## Protein RGD1309926 (RGD1309926) in Rattus norvegicus [D3ZAF9]

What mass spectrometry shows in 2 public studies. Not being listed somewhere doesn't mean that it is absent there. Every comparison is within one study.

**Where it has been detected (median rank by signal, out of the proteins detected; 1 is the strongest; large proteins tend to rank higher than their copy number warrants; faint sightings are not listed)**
- cardiomyocytes  #770 of 5500 (1 study)

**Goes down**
- thapsigargin 200 nM (16 h) vs untreated — rat INS-1E insulinoma cells — 1.6× (n=2)
- thapsigargin 200 nM (24 h) vs untreated — rat INS-1E insulinoma cells — 1.7× (n=2)